**Lidocaine**

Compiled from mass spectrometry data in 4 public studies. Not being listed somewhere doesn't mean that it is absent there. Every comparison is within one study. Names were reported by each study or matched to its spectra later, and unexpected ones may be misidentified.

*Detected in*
blood plasma (Homo sapiens) [2 studies]
urine (Homo sapiens) [1 study]
clear cell renal cell carcinoma (Homo sapiens) [1 study]
kidney (Homo sapiens) [1 study]